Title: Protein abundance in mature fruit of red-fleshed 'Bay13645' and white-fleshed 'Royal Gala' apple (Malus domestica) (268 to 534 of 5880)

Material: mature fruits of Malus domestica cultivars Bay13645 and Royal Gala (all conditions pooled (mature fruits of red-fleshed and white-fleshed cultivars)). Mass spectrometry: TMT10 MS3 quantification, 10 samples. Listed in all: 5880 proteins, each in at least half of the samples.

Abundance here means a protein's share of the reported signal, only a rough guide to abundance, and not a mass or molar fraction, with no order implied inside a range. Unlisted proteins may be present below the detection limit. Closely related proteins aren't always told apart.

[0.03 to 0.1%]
H(+)-exporting diphosphatase (A9X9A3); Alcohol dehydrogenase (ADH); ATP synthase subunit beta (atpB); Beta-galactosidase (BGAL101); Histone H4 (C3HL1); Putative cinnamyl alcohol dehydrogenase (CAD); Ubiquinone biosynthesis O-methyltransferase, mitochondrial (COQ3); Bifunctional dihydroflavonol 4-reductase/flavanone 4-reductase (DFR); Protein ROOT HAIR DEFECTIVE 3 homolog (DVH24_000360); threonine synthase (DVH24_000415); Coatomer subunit beta (DVH24_000654); Methanethiol oxidase (DVH24_000809); Hydroxymethylglutaryl-CoA synthase (DVH24_001289); STI1 domain-containing protein (DVH24_001369); Monocopper oxidase-like protein SKU5 (DVH24_001387); Pyruvate kinase (DVH24_001736); Large ribosomal subunit protein eL14 domain-containing protein (DVH24_001895); HP domain-containing protein (DVH24_002149); Peptidase S9 prolyl oligopeptidase catalytic domain-containing protein (DVH24_002605).
glutathione transferase (DVH24_002693); NAD(P)-binding domain-containing protein (DVH24_002960); NAC-A/B domain-containing protein (DVH24_003304); Aspartic proteinase (DVH24_003330); 40S ribosomal protein S8 (DVH24_004046); 60S ribosomal protein L12 (DVH24_004627); Isopropylmalate dehydrogenase-like domain-containing protein (DVH24_004650); FAD-binding PCMH-type domain-containing protein (DVH24_004890); Beta-galactosidase (DVH24_005939); Proteasome subunit beta (DVH24_005963); Carbamoyl phosphate synthase arginine-specific large chain, chloroplastic (DVH24_005983); Mitogen-activated protein kinase (DVH24_006007); methylmalonate-semialdehyde dehydrogenase (CoA acylating) (DVH24_006089); AAA+ ATPase domain-containing protein (DVH24_006091); NADP-dependent oxidoreductase domain-containing protein (DVH24_006328); Translation elongation factor EF1B beta/delta subunit guanine nucleotide exchange domain-containing protein (DVH24_006389); beta-galactosidase (DVH24_006508); protein-disulfide reductase (DVH24_007002); Methyltransferase (DVH24_007177).
Uncharacterized protein (DVH24_007237); phosphoglucomutase (alpha-D-glucose-1,6-bisphosphate-dependent) (DVH24_007573); Alanine--tRNA ligase (DVH24_007700); 4-coumarate--CoA ligase (DVH24_008009); Glutathione peroxidase (DVH24_008031); Long-chain-fatty-acid--CoA ligase (DVH24_008233); Dynamin-related protein 5A (DVH24_008253); Calnexin (DVH24_008412); alpha-mannosidase (DVH24_008441); Purple acid phosphatase (DVH24_008521); ATP:AMP phosphotransferase (DVH24_008531); PCI domain-containing protein (DVH24_008570); KOW domain-containing protein (DVH24_008626); beta-aspartyl-peptidase (DVH24_008974); Peptidase A1 domain-containing protein (DVH24_009030); T-complex protein 1 subunit delta (DVH24_009104); Aldose 1-epimerase (DVH24_009147); Succinate--CoA ligase (DVH24_009211); Nascent polypeptide-associated complex subunit beta (DVH24_009213).
Pyruvate kinase (DVH24_009244); Dolichyl-diphosphooligosaccharide--protein glycosyltransferase subunit 1 (DVH24_009614); Glyceraldehyde 3-phosphate dehydrogenase NAD(P) binding domain-containing protein (DVH24_009621); Reticulon-like protein (DVH24_009815); Water stress and hypersensitive response domain-containing protein (DVH24_009818); L-ascorbate peroxidase (DVH24_009974); ABC-type xenobiotic transporter (DVH24_010499); Methyltransferase (DVH24_010585); T-complex protein 1 subunit gamma (DVH24_010801); Phosphoglycerate kinase (DVH24_010907); 40S ribosomal protein S4 (DVH24_010982); Beta-amyrin 28-oxidase-like (DVH24_011151); RING-CH-type domain-containing protein (DVH24_011395); Uncharacterized protein (DVH24_011497); Clathrin light chain (DVH24_011541); Tyrosinase copper-binding domain-containing protein (DVH24_011558); Alpha-galactosidase (DVH24_011575); Enoyl reductase (ER) domain-containing protein (DVH24_011587); Glucosidase II subunit alpha (DVH24_012018).
FAD dependent oxidoreductase domain-containing protein (DVH24_012266); Peptidase S9 prolyl oligopeptidase catalytic domain-containing protein (DVH24_012412); Glucose-6-phosphate isomerase (DVH24_012859); Proteasome alpha-type subunits domain-containing protein (DVH24_012915); DNA/RNA-binding protein Alba-like domain-containing protein (DVH24_013033); Dehydrin (DVH24_013063); acylaminoacyl-peptidase (DVH24_013409); ubiquitinyl hydrolase 1 (DVH24_013608); Small ribosomal subunit protein uS15 N-terminal domain-containing protein (DVH24_014085); Reticulon-like protein (DVH24_014186); 14-3-3 domain-containing protein (DVH24_014430); Enoyl reductase (ER) domain-containing protein (DVH24_014498); Thioredoxin domain-containing protein (DVH24_014790); Peptidase M24 domain-containing protein (DVH24_014794); Calreticulin (DVH24_015111); Superoxide dismutase (DVH24_015275); NAD-dependent epimerase/dehydratase domain-containing protein (DVH24_015337); carotenoid 9,10-dioxygenase (DVH24_016138); Citrate synthase (DVH24_016219).
UDP-glucose:glycoprotein glucosyltransferase (DVH24_016383); 26S proteasome non-ATPase regulatory subunit 1 homolog (DVH24_016528); CRAL-TRIO domain-containing protein (DVH24_016534); Serine hydroxymethyltransferase (DVH24_016659); 40S ribosomal protein S6 (DVH24_016789); fumarylacetoacetase (DVH24_016899); Lipoxygenase (DVH24_017231); pyruvate decarboxylase (DVH24_017310); 40S ribosomal protein S14 (DVH24_017467); ABC transporter domain-containing protein (DVH24_017567); 3-hydroxyisobutyryl-CoA hydrolase (DVH24_017978); arginine--tRNA ligase (DVH24_018037); Uncharacterized protein (DVH24_018064); Uncharacterized protein (DVH24_018136); RNA helicase (DVH24_018143); 20 kDa chaperonin, chloroplastic (DVH24_018244); NADP-dependent oxidoreductase domain-containing protein (DVH24_018715); Glutaredoxin-dependent peroxiredoxin (DVH24_019102); 1,4-alpha-glucan branching enzyme (DVH24_019132).
monodehydroascorbate reductase (NADH) (DVH24_019140); Small ribosomal subunit protein uS7 domain-containing protein (DVH24_019366); Uncharacterized protein (DVH24_019464); glutamate synthase (ferredoxin) (DVH24_019733); Proteasome subunit alpha type (DVH24_019802); RRM domain-containing protein (DVH24_019923); Translation initiation factor IF-2, mitochondrial (DVH24_019999); Beta-galactosidase (DVH24_020172); Sialate O-acetylesterase domain-containing protein (DVH24_020666); Uncharacterized protein (DVH24_020897); L-arabinokinase (DVH24_020924); RRM domain-containing protein (DVH24_021465); 14-3-3 domain-containing protein (DVH24_021538); Proteasome alpha-type subunits domain-containing protein (DVH24_022038); Importin N-terminal domain-containing protein (DVH24_022389); phosphoglucomutase (alpha-D-glucose-1,6-bisphosphate-dependent) (DVH24_022624); Small ribosomal subunit protein uS10 domain-containing protein (DVH24_022701); Enoyl reductase (ER) domain-containing protein (DVH24_022757); peptide-methionine (S)-S-oxide reductase (DVH24_022787).
Peroxidase (DVH24_022884); 60S acidic ribosomal protein P0 (DVH24_022978); 30S ribosomal protein S8, chloroplastic (DVH24_023137); ATP synthase subunit d, mitochondrial (DVH24_023241); phosphoglucomutase (alpha-D-glucose-1,6-bisphosphate-dependent) (DVH24_023277); dihydropyrimidine dehydrogenase (NADP(+)) (DVH24_023478); MYB domain class transcription factor (DVH24_023569); phosphopyruvate hydratase (DVH24_023656); Clp R domain-containing protein (DVH24_023724); Dihydrolipoamide acetyltransferase component of pyruvate dehydrogenase complex (DVH24_023879); Adenosine kinase (DVH24_023937); mannose-1-phosphate guanylyltransferase (DVH24_024187); Protein SGT1 homolog (DVH24_024823); Pectinesterase inhibitor domain-containing protein (DVH24_024897); TATA-binding protein interacting (TIP20) domain-containing protein (DVH24_025024); 60S ribosomal protein L13 (DVH24_025031); Pyruvate dehydrogenase E1 component subunit beta (DVH24_025147); Uncharacterized protein (DVH24_025231); proline--tRNA ligase (DVH24_025247).
Beta-glucosidase-like SFR2, chloroplastic (DVH24_025329); Desiccation-related protein PCC13-62 (DVH24_025337); ATP citrate synthase (DVH24_025380); UspA domain-containing protein (DVH24_025389); Dihydrolipoyl dehydrogenase (DVH24_025416); Uncharacterized protein (DVH24_025488); protein-synthesizing GTPase (DVH24_025492); AAA+ ATPase domain-containing protein (DVH24_025821); PCI domain-containing protein (DVH24_025844); Large ribosomal subunit protein eL22 (DVH24_026015); Proteasome subunit beta (DVH24_026029); Dehydrin (DVH24_026527); Ribosomal protein L35A (DVH24_026624); NAD(P)-binding domain-containing protein (DVH24_026751); ADF-H domain-containing protein (DVH24_026820); phosphoenolpyruvate carboxylase (DVH24_026897); asparagine--tRNA ligase (DVH24_026991); fumarate hydratase (DVH24_027314); Proteasome subunit alpha type (DVH24_027611).
Uncharacterized protein (DVH24_028016); dihydrolipoyllysine-residue succinyltransferase (DVH24_028164); T-complex protein 1 subunit zeta (DVH24_028361); peptidylprolyl isomerase (DVH24_028537); AAA+ ATPase domain-containing protein (DVH24_028667); S-(hydroxymethyl)glutathione dehydrogenase (DVH24_028696); Enoyl reductase (ER) domain-containing protein (DVH24_028928); 40S ribosomal protein S24 (DVH24_028931); sucrose-phosphate synthase (DVH24_029098); Lactoylglutathione lyase (DVH24_029322); 20 kDa chaperonin, chloroplastic (DVH24_029554); Sucrose synthase (DVH24_029571); Proteasome subunit alpha type (DVH24_029720); GDP-mannose 4,6-dehydratase (DVH24_029751); Oxygen-evolving enhancer protein 1 (DVH24_029952); ADP-ribosylation factor-like protein 8A (DVH24_030175); Acyl-[acyl-carrier-protein] desaturase (DVH24_030272); Aminoacyl-transfer RNA synthetases class-II family profile domain-containing protein (DVH24_030466); Coatomer subunit delta (DVH24_030697).
Carbohydrate-binding-like fold protein (DVH24_030729); AB hydrolase-1 domain-containing protein (DVH24_031006); NAD-dependent epimerase/dehydratase domain-containing protein (DVH24_031177); glycerol kinase (DVH24_031244); 60S ribosomal protein L7a (DVH24_031582); Auxin efflux carrier component (DVH24_031871); Glucose-1-phosphate adenylyltransferase (DVH24_032534); OTU domain-containing protein (DVH24_032563); 23 kDa subunit of oxygen evolving system of photosystem II (DVH24_032632); Histone H2B (DVH24_032810); Actin (DVH24_032840); Ribulose bisphosphate carboxylase/oxygenase activase, chloroplastic (DVH24_032941); Ras-related protein RABA2a (DVH24_033114); Ribosomal protein L3 (DVH24_033137); Pectin acetylesterase (DVH24_033462); Eukaryotic translation initiation factor 3 subunit C (DVH24_033561); 14-3-3 domain-containing protein (DVH24_033585); Vinorine synthase-like (DVH24_033755); Proteasome subunit beta (DVH24_033819).
Importin N-terminal domain-containing protein (DVH24_034149); Adenosylhomocysteinase (DVH24_034180); Aminotransferase class I/classII large domain-containing protein (DVH24_034452); N-acetyltransferase domain-containing protein (DVH24_034943); Uncharacterized protein (DVH24_034944); 2-hydroxyacyl-CoA lyase (DVH24_035301); Uncharacterized protein (DVH24_035366); Pectin acetylesterase (DVH24_035573); Eukaryotic translation initiation factor 3 subunit J (DVH24_035641); peroxidase (DVH24_036308); DUF538 domain-containing protein (DVH24_036487); serine--tRNA ligase (DVH24_036639); NADP-dependent oxidoreductase domain-containing protein (DVH24_036764); 4-hydroxy-4-methyl-2-oxoglutarate aldolase (DVH24_036918); Proteasome endopeptidase complex (DVH24_037338); Dihydrolipoamide acetyltransferase component of pyruvate dehydrogenase complex (DVH24_037584); Uncharacterized protein (DVH24_037724); Importin N-terminal domain-containing protein (DVH24_038013); formate--tetrahydrofolate ligase (DVH24_038074).
Uncharacterized protein (DVH24_038322); Malonyl-CoA:ACP transacylase (MAT) domain-containing protein (DVH24_038383); GTP cyclohydrolase II (DVH24_038721); 60S ribosomal protein L35 (DVH24_038731); 4-hydroxy-3-methylbut-2-en-1-yl diphosphate synthase (DVH24_038845); Cell division cycle protein 48 homolog (DVH24_038911); Superoxide dismutase (DVH24_038953); alanine--glyoxylate transaminase (DVH24_039377); 2-isopropylmalate synthase (DVH24_039401); Uncharacterized protein (DVH24_039437); Uncharacterized protein (DVH24_039537); Glutaminyl-tRNA synthetase (DVH24_040445); Uncharacterized protein (DVH24_040745); Protein kinase domain-containing protein (DVH24_040746); threonine--tRNA ligase (DVH24_040820); protein-disulfide reductase (DVH24_040857); Alpha-galactosidase (DVH24_040889); Uncharacterized protein (DVH24_040936); Calnexin homolog (DVH24_041155).
Xyloglucan endotransglucosylase/hydrolase (DVH24_041158); DUF3700 domain-containing protein (DVH24_041514); Glutaredoxin-dependent peroxiredoxin (DVH24_041521); peroxidase (DVH24_041706); AAA+ ATPase domain-containing protein (DVH24_041780); Calcium uniporter protein (DVH24_041801); RING-type domain-containing protein (DVH24_041876); RRM domain-containing protein (DVH24_042349); Fructose-bisphosphate aldolase (DVH24_042468); Gamma-aminobutyrate transaminase 2 (GABA-T2); HSP90.5 (HSP90.5); Non-specific lipid-transfer protein (MALD3); mannan endo-1,4-beta-mannosidase (MAN1); Polygalacturonase-inhibiting protein (mdpgip1); phosphoenolpyruvate carboxykinase (ATP) (PCK1); Phenylpropene reductase 2 (PhR2); Photosystem II CP47 reaction center protein (psbB); 1,4-alpha-glucan branching enzyme (SbeI); CCT-beta (TCP3).
T-complex protein 1 subunit alpha (TCP4).